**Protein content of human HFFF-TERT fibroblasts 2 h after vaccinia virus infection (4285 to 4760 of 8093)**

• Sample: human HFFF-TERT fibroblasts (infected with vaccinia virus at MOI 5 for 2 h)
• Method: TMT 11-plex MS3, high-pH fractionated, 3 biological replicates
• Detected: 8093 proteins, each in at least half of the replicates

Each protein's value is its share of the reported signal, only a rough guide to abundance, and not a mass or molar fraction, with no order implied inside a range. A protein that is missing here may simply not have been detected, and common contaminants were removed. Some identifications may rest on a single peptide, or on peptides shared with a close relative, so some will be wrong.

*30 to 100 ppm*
• ACAP3, Arf-GAP with coiled-coil, ANK repeat and PH domain-containing protein 3
• ACOT13, Acyl-coenzyme A thioesterase 13
• ADIRF, Adipogenesis regulatory factor
• AFTPH, Aftiphilin
• AGO4, Protein argonaute-4
• AGPAT1, 1-acyl-sn-glycerol-3-phosphate acyltransferase alpha
• AJUBA, LIM domain-containing protein ajuba
• AK5, Adenylate kinase isoenzyme 5
• AKAP1, A-kinase anchor protein 1, mitochondrial
• AKR1C1, Aldo-keto reductase family 1 member C1
• AMD1, S-adenosylmethionine decarboxylase proenzyme
• ANGPTL4, Angiopoietin-related protein 4
• ANKRD26, Ankyrin repeat domain-containing protein 26
• ANKRD52, Serine/threonine-protein phosphatase 6 regulatory ankyrin repeat subunit C
• ANKRD54, Ankyrin repeat domain-containing protein 54
• ANKS1A, Ankyrin repeat and SAM domain-containing protein 1A
• APBB2, Amyloid beta precursor protein binding family B member 2
• APIP, Methylthioribulose-1-phosphate dehydratase
• ARFIP2, Arfaptin-2
• ARHGEF6, Rho guanine nucleotide exchange factor 6
• ARL15, ADP-ribosylation factor-like protein 15
• ARL2, ADP-ribosylation factor-like protein 2
• ARNT, Aryl hydrocarbon receptor nuclear translocator
• ASCC1, Activating signal cointegrator 1 complex subunit 1
• ATL2, Atlastin-2
• ATP11B, Phospholipid-transporting ATPase IF
• ATP13A3, Polyamine-transporting ATPase 13A3
• ATP6AP1, V-type proton ATPase subunit S1
• ATP6AP2, Renin receptor
• ATP6V0A2, V-type proton ATPase 116 kDa subunit a 2
• ATP6V1G1, V-type proton ATPase subunit G 1
• ATXN1, Ataxin-1
• AURKA, Aurora kinase A
• B4GALT4, Beta-1,4-galactosyltransferase 4
• BACC1, BPTF-associated chromatin complex component 1
• BCAS3, BCAS3 microtubule associated cell migration factor
• BCKDHA, 2-oxoisovalerate dehydrogenase subunit alpha, mitochondrial
• BCKDHB, 2-oxoisovalerate dehydrogenase subunit beta, mitochondrial
• BCL2L13, Bcl-2-like protein 13
• BMP1, Bone morphogenetic protein 1
• BPHL, Serine hydrolase BPHL
• BRD9, Bromodomain-containing protein 9
• BRIP1, Fanconi anemia group J protein
• BRK1, Protein BRICK1
• BRPF1, Peregrin
• C11orf98, Uncharacterized protein C11orf98
• C17orf75, Protein Njmu-R1
• C5orf24, UPF0461 protein C5orf24
• C7orf25, UPF0415 protein C7orf25
• C8orf33, UPF0488 protein C8orf33
• CAAP1, Caspase activity and apoptosis inhibitor 1
• CALHM5, Calcium homeostasis modulator protein 5
• CAMKK2, Calcium/calmodulin-dependent protein kinase kinase 2
• CASKIN2, Caskin-2
• CAV2, Caveolin-2
• CCDC71L, Coiled-coil domain-containing protein 71L
• CCNA2, Cyclin-A2
• CCNH, Cyclin-H
• CCNYL1, Cyclin-Y-like protein 1
• CCS, Copper chaperone for superoxide dismutase
• CD47, Leukocyte surface antigen CD47
• CDC123, Translation initiation factor eIF2 assembly protein
• CDCA2, Cell division cycle-associated protein 2
• CDCA3, Cell division cycle-associated protein 3
• CDK7, Cyclin-dependent kinase 7
• CDKAL1, Threonylcarbamoyladenosine tRNA methylthiotransferase
• CDKN2C, Cyclin-dependent kinase 4 inhibitor C
• CDR2L, Cerebellar degeneration-related protein 2-like
• CEBPB, CCAAT/enhancer-binding protein beta
• CEP131, Centrosomal protein of 131 kDa
• CEP152, Centrosomal protein of 152 kDa
• CEP192, Centrosomal protein of 192 kDa
• CEP43, Centrosomal protein 43
• CEP89, Centrosomal protein of 89 kDa
• CHD9, Chromodomain-helicase-DNA-binding protein 9
• CHMP5, Charged multivesicular body protein 5
• CHP1, Calcineurin B homologous protein 1
• CHRM2, Muscarinic acetylcholine receptor M2
• CIAO2B, Cytosolic iron-sulfur assembly component 2B
• CLNS1A, Methylosome subunit pICln
• CNOT11, CCR4-NOT transcription complex subunit 11
• CNOT9, CCR4-NOT transcription complex subunit 9
• COMMD1, COMM domain-containing protein 1
• COMMD3, COMM domain-containing protein 3
• COMMD6, COMM domain-containing protein 6
• COPS9, COP9 signalosome complex subunit 9
• COX7A2L, Cytochrome c oxidase subunit 7A2-like, mitochondrial
• CRIP2, Cysteine-rich protein 2
• CROT, Peroxisomal carnitine O-octanoyltransferase
• CRTC1, CREB-regulated transcription coactivator 1
• CRTC2, CREB-regulated transcription coactivator 2
• CSGALNACT2, Chondroitin sulfate N-acetylgalactosaminyltransferase 2
• CTDSPL2, CTD small phosphatase-like protein 2
• CTSL, Procathepsin L
• CYBRD1, Plasma membrane ascorbate-dependent reductase CYBRD1
• DAAM1, Disheveled-associated activator of morphogenesis 1
• DCAF1, DDB1- and CUL4-associated factor 1
• DCK, Deoxycytidine kinase
• DCN, Decorin
• DCP1B, mRNA-decapping enzyme 1B
• DCTN5, Dynactin subunit 5
• DCTN6, Dynactin subunit 6
• DCUN1D5, DCN1-like protein 5
• DDI2, Protein DDI1 homolog 2
• DDX51, ATP-dependent RNA helicase DDX51
• DEGS1, Sphingolipid delta(4)-desaturase DES1
• DENND1A, DENN domain-containing protein 1A
• DENND5A, DENN domain-containing protein 5A
• DGCR8, Microprocessor complex subunit DGCR8
• DHRS4, Dehydrogenase/reductase SDR family member 4
• DHRS7B, Dehydrogenase/reductase SDR family member 7B
• DHX37, Probable ATP-dependent RNA helicase DHX37
• DIABLO, Diablo IAP-binding mitochondrial protein
• DIP2A, Disco-interacting protein 2 homolog A
• DNAJB2, DnaJ homolog subfamily B member 2
• DNAJC25, DnaJ homolog subfamily C member 25
• DNASE2, Deoxyribonuclease-2-alpha
• DOCK6, Dedicator of cytokinesis protein 6
• DOHH, Deoxyhypusine hydroxylase
• DOK1, Docking protein 1
• DPH5, Diphthine methyl ester synthase
• DPY19L1, Protein C-mannosyl-transferase DPY19L1
• DR1, Protein Dr1
• DSE, Dermatan-sulfate epimerase
• DTWD1, tRNA-uridine aminocarboxypropyltransferase 1
• DYNC2H1, Cytoplasmic dynein 2 heavy chain 1
• EARS2, Nondiscriminating glutamyl-tRNA synthetase EARS2, mitochondrial
• ECT2, Protein ECT2
• EI24, Etoposide-induced protein 2.4 homolog
• EMC2, ER membrane protein complex subunit 2
• EMC4, ER membrane protein complex subunit 4
• EMC7, Endoplasmic reticulum membrane protein complex subunit 7
• EMG1, Ribosomal RNA small subunit methyltransferase NEP1
• EMSY, BRCA2-interacting transcriptional repressor EMSY
• ENDOG, Endonuclease G, mitochondrial
• ERAL1, GTPase Era, mitochondrial
• ERBB2, Receptor tyrosine-protein kinase erbB-2
• ERCC2, General transcription and DNA repair factor IIH helicase subunit XPD
• ERCC4, DNA repair endonuclease XPF
• ETS1, Protein C-ets-1
• EXOSC3, Exosome complex component RRP40
• EXT2, Exostosin-2
• FAM120B, Constitutive coactivator of peroxisome proliferator-activated receptor gamma
• FAM162A, Protein FAM162A
• FANCD2, Fanconi anemia group D2 protein
• FARP2, FERM, ARHGEF and pleckstrin domain-containing protein 2
• FAS, Tumor necrosis factor receptor superfamily member 6
• FASTKD2, FAST kinase domain-containing protein 2, mitochondrial
• FBXL18, F-box/LRR-repeat protein 18
• FBXO28, F-box only protein 28
• FDX1, Adrenodoxin, mitochondrial
• FLYWCH2, FLYWCH family member 2
• FMNL2, Formin-like protein 2
• FNBP1L, Formin-binding protein 1-like
• FNBP4, Formin-binding protein 4
• FOSL2, Fos-related antigen 2
• FRA10AC1, Protein FRA10AC1
• FZD1, Frizzled-1
• GABARAPL1, Gamma-aminobutyric acid receptor-associated protein-like 1
• GALNT10, Polypeptide N-acetylgalactosaminyltransferase 10
• GALNT7, N-acetylgalactosaminyltransferase 7
• GAMT, Guanidinoacetate N-methyltransferase
• GAS1, Growth arrest-specific protein 1
• GAS6, Growth arrest-specific protein 6
• GATD1, Glutamine amidotransferase-like class 1 domain-containing protein 1
• GBP2, Guanylate-binding protein 2
• GGA2, ADP-ribosylation factor-binding protein GGA2
• GINS3, DNA replication complex GINS protein PSF3
• GK, Glycerol kinase
• GLI2, Zinc finger protein GLI2
• GNB4, Guanine nucleotide-binding protein subunit beta-4
• GOLGA7, Golgin subfamily A member 7
• GPAT4, Glycerol-3-phosphate acyltransferase 4
• GPATCH1, G patch domain-containing protein 1
• GPC6, Glypican-6
• GPR107, Protein GPR107
• GRB10, Growth factor receptor-bound protein 10
• GSDMD, Gasdermin-D
• GSTCD, Glutathione S-transferase C-terminal domain-containing protein
• GTF2B, Transcription initiation factor IIB
• GTF2E1, General transcription factor IIE subunit 1
• GUF1, Translation factor GUF1, mitochondrial
• GUK1, Guanylate kinase
• H2AC21, Histone H2A type 2-B
• HAUS2, HAUS augmin-like complex subunit 2
• HDAC5, Histone deacetylase 5
• HDAC6, Protein deacetylase HDAC6
• HDHD5, Haloacid dehalogenase-like hydrolase domain-containing 5
• HEATR6, HEAT repeat-containing protein 6
• HECTD4, Probable E3 ubiquitin-protein ligase HECTD4
• HELZ2, 3'-5' exoribonuclease HELZ2
• HIF1AN, Hypoxia-inducible factor 1-alpha inhibitor
• HINT2, Adenosine 5'-monophosphoramidase HINT2
• HOOK2, Protein Hook homolog 2
• HSPB6, Heat shock protein beta-6
• HSPB8, Heat shock protein beta-8
• IBTK, Inhibitor of Bruton tyrosine kinase
• IGFBP4, Insulin-like growth factor-binding protein 4
• INO80, Chromatin-remodeling ATPase INO80
• INPP4A, Inositol polyphosphate-4-phosphatase type I A
• INPP5K, Inositol polyphosphate 5-phosphatase K
• INTS11, Integrator complex subunit 11
• IRF2BP2, Interferon regulatory factor 2-binding protein 2
• ISG15, Ubiquitin-like protein ISG15
• ISG20L2, Interferon-stimulated 20 kDa exonuclease-like 2
• IVNS1ABP, Influenza virus NS1A-binding protein
• JMJD6, Bifunctional arginine demethylase and lysyl-hydroxylase JMJD6
• KAT8, Histone acetyltransferase KAT8
• KATNAL1, Katanin p60 ATPase-containing subunit A-like 1
• KCTD9, BTB/POZ domain-containing protein KCTD9
• KDM5A, Lysine-specific demethylase 5A
• KIAA1143, Uncharacterized protein KIAA1143
• KMT2D, Histone-lysine N-methyltransferase 2D
• KNL1, Outer kinetochore KNL1 complex subunit KNL1
• LAMA1, Laminin subunit alpha-1
• LIMK2, LIM domain kinase 2
• LOXL1, Lysyl oxidase homolog 1
• LPCAT4, Lysophospholipid acyltransferase LPCAT4
• LPIN1, Phosphatidate phosphatase LPIN1
• LRRC42, Leucine-rich repeat-containing protein 42
• LRRC8D, Volume-regulated anion channel subunit LRRC8D
• LRWD1, Leucine-rich repeat and WD repeat-containing protein 1
• LSM3, U6 snRNA-associated Sm-like protein LSm3
• LYPLA1, Acyl-protein thioesterase 1
• MAD2L1, Mitotic spindle assembly checkpoint protein MAD2A
• MAEA, E3 ubiquitin-protein transferase MAEA
• MAGT1, Dolichyl-diphosphooligosaccharide--protein glycosyltransferase subunit MAGT1
• MAIP1, m-AAA protease-interacting protein 1, mitochondrial
• MAK16, Protein MAK16 homolog
• MANBA, Beta-mannosidase
• MANBAL, Protein MANBAL
• MAP3K3, Mitogen-activated protein kinase kinase kinase 3
• MAP3K4, Mitogen-activated protein kinase kinase kinase 4
• MAPK9, Mitogen-activated protein kinase 9
• MARF1, Meiosis regulator and mRNA stability factor 1
• MBD3, Methyl-CpG-binding domain protein 3
• MCCC1, Methylcrotonoyl-CoA carboxylase subunit alpha, mitochondrial
• MDK, Midkine
• MED14, Mediator of RNA polymerase II transcription subunit 14
• MED23, Mediator of RNA polymerase II transcription subunit 23
• MED8, Mediator of RNA polymerase II transcription subunit 8
• METTL1, tRNA (guanine-N(7)-)-methyltransferase
• MFF, Mitochondrial fission factor
• Mgu, Uroporphyrinogen-III synthase
• MIPEP, Mitochondrial intermediate peptidase
• MIS12, Protein MIS12 homolog
• MMGT1, ER membrane protein complex subunit 5
• MMP2, 72 kDa type IV collagenase
• MNAT1, CDK-activating kinase assembly factor MAT1
• MPP7, MAGUK p55 subfamily member 7
• MPZL1, Myelin protein zero-like protein 1
• MRPL17, Large ribosomal subunit protein bL17m
• MRPL28, Large ribosomal subunit protein bL28m
• MRPL41, Large ribosomal subunit protein mL41
• MRPL52, Large ribosomal subunit protein mL52
• MRPL54, Large ribosomal subunit protein mL54
• MRPS15, Small ribosomal subunit protein uS15m
• MRPS16, Small ribosomal subunit protein bS16m
• MRPS25, Small ribosomal subunit protein mS25
• MRPS28, Small ribosomal subunit protein bS1m
• MTM1, Myotubularin
• MTMR1, Phosphatidylinositol-3-phosphate phosphatase MTMR1
• MTMR10, Myotubularin-related protein 10
• MTMR3, Phosphatidylinositol-3,5-bisphosphate 3-phosphatase MTMR3
• MTMR9, Myotubularin-related protein 9
• MTRR, Methionine synthase reductase
• MTSS2, Protein MTSS 2
• MTX3, Metaxin-3
• MVB12A, Multivesicular body subunit 12A
• MZT2B, Mitotic-spindle organizing protein 2B
• NAA40, N-alpha-acetyltransferase 40
• NANP, N-acylneuraminate-9-phosphatase
• NAPB, Beta-soluble NSF attachment protein
• NARS2, Asparaginyl-tRNA synthetase
• NBEA, Neurobeachin
• NCDN, Neurochondrin
• NCKAP5L, Nck-associated protein 5-like
• NCSTN, Nicastrin
• NDEL1, Nuclear distribution protein nudE-like 1
• NDRG3, Protein NDRG3
• NDUFA6, NADH dehydrogenase [ubiquinone] 1 alpha subcomplex subunit 6
• NDUFB3, NADH dehydrogenase [ubiquinone] 1 beta subcomplex subunit 3
• NDUFB5, NADH dehydrogenase [ubiquinone] 1 beta subcomplex subunit 5, mitochondrial
• NDUFC2, NADH dehydrogenase [ubiquinone] 1 subunit C2
• NELFB, Negative elongation factor B
• NELFCD, Negative elongation factor C/D
• NEMP1, Nuclear envelope integral membrane protein 1
• NID1, Nidogen-1
• NIP7, 60S ribosome subunit biogenesis protein NIP7 homolog
• NKIRAS1, NF-kappa-B inhibitor-interacting Ras-like protein 1
• NME1, Nucleoside diphosphate kinase A
• NOC4L, Nucleolar complex protein 4 homolog
• NOL3, Nucleolar protein 3
• NOP9, Nucleolar protein 9
• NPM3, Nucleoplasmin-3
• NR2C2, Nuclear receptor subfamily 2 group C member 2
• NR2F2, COUP transcription factor 2
• NSMCE1, Non-structural maintenance of chromosomes element 1 homolog
• NSUN5, 28S rRNA (cytosine-C(5))-methyltransferase
• NT5C3B, 7-methylguanosine phosphate-specific 5'-nucleotidase
• NT5DC2, 5'-nucleotidase domain-containing protein 2
• NTMT1, N-terminal Xaa-Pro-Lys N-methyltransferase 1
• NUBP2, Cytosolic Fe-S cluster assembly factor NUBP2
• NUDT4, Diphosphoinositol polyphosphate phosphohydrolase 2
• OBI1, ORC ubiquitin ligase 1
• OCC1, Overexpressed in colon carcinoma 1 protein
• OPG165, Protein OPG165 from Vaccinia virus
• ORC2, Origin recognition complex subunit 2
• ORC5, Origin recognition complex subunit 5
• OSBPL10, Oxysterol-binding protein-related protein 10
• OTUD6B, Deubiquitinase OTUD6B
• OXTR, Oxytocin receptor
• PAFAH1B2, Platelet-activating factor acetylhydrolase IB subunit alpha2
• PANX1, Pannexin-1
• PARVB, Beta-parvin
• PAXX, Protein PAXX
• PDCD6, Programmed cell death protein 6
• PEX11B, Peroxisomal membrane protein 11B
• PEX5, Peroxisomal targeting signal 1 receptor
• PFKFB3, 6-phosphofructo-2-kinase/fructose-2,6-bisphosphatase 3
• PHC2, Polyhomeotic-like protein 2
• PHF2, Lysine-specific demethylase PHF2
• PHF23, PHD finger protein 23
• PIKFYVE, 1-phosphatidylinositol 3-phosphate 5-kinase
• PIP4K2C, Phosphatidylinositol 5-phosphate 4-kinase type-2 gamma
• PIP5K1C, Phosphatidylinositol 4-phosphate 5-kinase type-1 gamma
• PITPNM1, Membrane-associated phosphatidylinositol transfer protein 1
• PKMYT1, Membrane-associated tyrosine- and threonine-specific cdc2-inhibitory kinase
• PLA2G4A, Cytosolic phospholipase A2
• PLAT, Tissue-type plasminogen activator
• PLAU, Urokinase-type plasminogen activator
• PLD3, 5'-3' exonuclease PLD3
• PLEKHF2, Pleckstrin homology domain-containing family F member 2
• PMF1, Polyamine-modulated factor 1
• PNISR, Arginine/serine-rich protein PNISR
• POLR2D, DNA-directed RNA polymerase II subunit RPB4
• POLR3B, DNA-directed RNA polymerase III subunit RPC2
• POLR3D, DNA-directed RNA polymerase III subunit RPC4
• POLRMT, DNA-directed RNA polymerase, mitochondrial
• POMGNT1, Protein O-linked-mannose beta-1,2-N-acetylglucosaminyltransferase 1
• PPCS, Phosphopantothenate--cysteine ligase
• PPIP5K1, Inositol hexakisphosphate and diphosphoinositol-pentakisphosphate kinase 1
• PPP1R37, Protein phosphatase 1 regulatory subunit 37
• PPP2R5C, Serine/threonine-protein phosphatase 2A 56 kDa regulatory subunit gamma isoform
• PRNP, Major prion protein
• PRPF38A, Pre-mRNA-splicing factor 38A
• PSMG2, Proteasome assembly chaperone 2
• PTPN21, Tyrosine-protein phosphatase non-receptor type 21
• PTPRS, Receptor-type tyrosine-protein phosphatase S
• QRSL1, Glutamyl-tRNA(Gln) amidotransferase subunit A, mitochondrial
• RAB43, Ras-related protein Rab-43
• RAB9A, Ras-related protein Rab-9A
• RALGAPB, Ral GTPase-activating protein subunit beta
• RAP1A, Ras-related protein Rap-1A
• RAPGEF2, Rap guanine nucleotide exchange factor 2
• RASSF1, Ras association domain-containing protein 1
• RBPJ, Recombining binding protein suppressor of hairless
• RBSN, Rabenosyn-5
• RELB, Transcription factor RelB
• RFC3, Replication factor C subunit 3
• RFLNB, Refilin-B
• RHOT1, Mitochondrial Rho GTPase 1
• RING1, E3 ubiquitin-protein ligase RING1
• RLIG1, RNA ligase 1
• RMI2, RecQ-mediated genome instability protein 2
• RPE, Ribulose-phosphate 3-epimerase
• RPRD1A, Regulation of nuclear pre-mRNA domain-containing protein 1A
• RRP36, Ribosomal RNA processing protein 36 homolog
• RSL24D1, Probable ribosome biogenesis protein RLP24
• RSRC1, Serine/Arginine-related protein 53
• RWDD4, RWD domain-containing protein 4
• RYBP, RING1 and YY1-binding protein
• S100A3, Protein S100-A3
• SARS2, Serine--tRNA ligase, mitochondrial
• SEC14L2, SEC14-like protein 2
• SELENBP1, Methanethiol oxidase
• SELENOH, Selenoprotein H
• SENP3, Sentrin-specific protease 3
• SERPINB7, Serpin B7
• SGO2, Shugoshin 2
• SHFL, Shiftless antiviral inhibitor of ribosomal frameshifting protein
• SHROOM2, Protein Shroom2
• SHTN1, Shootin-1
• SLC12A9, Solute carrier family 12 member 9
• SLC35G2, Solute carrier family 35 member G2
• SLC39A10, Zinc transporter ZIP10
• SLC39A6, Zinc transporter ZIP6
• SLC7A1, High affinity cationic amino acid transporter 1
• SLC7A5, Large neutral amino acids transporter small subunit 1
• SLC8A1, Sodium/calcium exchanger 1
• SMARCAL1, SWI/SNF-related matrix-associated actin-dependent regulator of chromatin subfamily A-like protein 1
• SMARCD3, SWI/SNF-related matrix-associated actin-dependent regulator of chromatin subfamily D member 3
• SNAPIN, SNARE-associated protein Snapin
• SNIP1, Smad nuclear-interacting protein 1
• SNRPD1, Small nuclear ribonucleoprotein Sm D1
• SNRPF, Small nuclear ribonucleoprotein F
• SNUPN, Snurportin-1
• SPAST, Spastin
• SPATA20, Spermatogenesis-associated protein 20
• SPC24, Kinetochore protein Spc24
• SPCS1, Signal peptidase complex subunit 1
• SPCS3, Signal peptidase complex subunit 3
• SPG7, Mitochondrial inner membrane m-AAA protease component paraplegin
• SPTY2D1, Protein SPT2 homolog
• SRPX, Sushi repeat-containing protein SRPX
• SSU72, RNA polymerase II subunit A C-terminal domain phosphatase SSU72
• STX2, Syntaxin-2
• SUMF1, Formylglycine-generating enzyme
• SUPT4H1, Transcription elongation factor SPT4
• SYF2, Pre-mRNA-splicing factor SYF2
• SYTL2, Synaptotagmin-like protein 2
• TAB1, TGF-beta-activated kinase 1 and MAP3K7-binding protein 1
• TAF2, Transcription initiation factor TFIID subunit 2
• TARBP2, RISC-loading complex subunit TARBP2
• TARS3, Threonine--tRNA ligase 2, cytoplasmic
• TBC1D10A, TBC1 domain family member 10A
• TBC1D20, TBC1 domain family member 20
• TBCK, TBC domain-containing protein kinase-like protein
• TEX264, Testis-expressed protein 264
• TIMM8A, Mitochondrial import inner membrane translocase subunit Tim8 A
• TLK2, Serine/threonine-protein kinase tousled-like 2
• TM9SF1, Transmembrane 9 superfamily member 1
• TMEM11, Transmembrane protein 11, mitochondrial
• TMEM237, Transmembrane protein 237
• TOE1, Target of EGR1 protein 1
• TOPBP1, DNA topoisomerase 2-binding protein 1
• TPRKB, EKC/KEOPS complex subunit TPRKB
• TRAPPC2L, Trafficking protein particle complex subunit 2-like protein
• TRIM2, Tripartite motif-containing protein 2
• TRIM26, Tripartite motif-containing protein 26
• TRIM27, Zinc finger protein RFP
• TRIM38, E3 ubiquitin-protein ligase TRIM38
• TRMT2A, tRNA (uracil-5-)-methyltransferase homolog A
• TSC1, Hamartin
• TSC22D1, TSC22 domain family protein 1
• TSC22D4, TSC22 domain family protein 4
• TSSC4, U5 small nuclear ribonucleoprotein TSSC4
• TTC17, Tetratricopeptide repeat protein 17
• TTI1, TELO2-interacting protein 1 homolog
• TXNL4A, Thioredoxin-like protein 4A
• TYK2, Non-receptor tyrosine-protein kinase TYK2
• UBE2G2, Ubiquitin-conjugating enzyme E2 G2
• UBL4A, Ubiquitin-like protein 4A
• UCK2, Uridine-cytidine kinase 2
• UFSP2, Ufm1-specific protease 2
• UHRF2, E3 ubiquitin-protein ligase UHRF2
• UNC5B, Netrin receptor UNC5B
• USF2, Upstream stimulatory factor 2
• UXS1, UDP-glucuronic acid decarboxylase 1
• VAMP5, Vesicle-associated membrane protein 5
• VPS25, Vacuolar protein-sorting-associated protein 25
• VPS28, Vacuolar protein sorting-associated protein 28 homolog
• VTI1A, Vesicle transport through interaction with t-SNAREs homolog 1A
• WBP2, WW domain-binding protein 2
• WDR13, WD repeat-containing protein 13
• WDR18, WD repeat-containing protein 18
• WDR55, WD repeat-containing protein 55
• WDR6, tRNA (34-2'-O)-methyltransferase regulator WDR6
• WDR7, WD repeat-containing protein 7
• WIPI1, WD repeat domain phosphoinositide-interacting protein 1
• XIAP, E3 ubiquitin-protein ligase XIAP
• XYLB, Xylulose kinase
• YIPF3, Protein YIPF3
• YIPF5, Protein YIPF5
• ZBTB1, Zinc finger and BTB domain-containing protein 1
• ZBTB38, Zinc finger and BTB domain-containing protein 38
• ZCCHC24, Zinc finger CCHC domain-containing protein 24
• ZDHHC13, Palmitoyltransferase ZDHHC13
• ZFAND1, AN1-type zinc finger protein 1
• ZFP91, E3 ubiquitin-protein ligase ZFP91
• ZFPL1, Zinc finger protein-like 1
• ZFYVE26, Zinc finger FYVE domain-containing protein 26
• ZMIZ1, Zinc finger MIZ domain-containing protein 1
• ZNF292, Zinc finger protein 292
• ZNF384, Zinc finger protein 384
• ZSWIM8, Zinc finger SWIM domain-containing protein 8